## PIWIL3, PIWIL3 in Bos taurus

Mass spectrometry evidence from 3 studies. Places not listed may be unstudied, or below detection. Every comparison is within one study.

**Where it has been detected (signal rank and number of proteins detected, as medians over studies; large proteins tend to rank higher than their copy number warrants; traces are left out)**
* 4-6 cell embryo: #150 of 1600 (1 study)
* embryo: #160 of 1700 (1 study)
* 8-12 cell embryo: #180 of 1600 (1 study)
* oocytes: #260 of 840 (1 study)

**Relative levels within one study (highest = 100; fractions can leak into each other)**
* 4-6 cell embryo 100, 8-12 cell embryo 84, blastocyst 12

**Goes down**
* pools of 4 in vivo-developed embryos from Holstein donor cows; blastocyst vs 8-12 cell stage: 4.7× (n=4)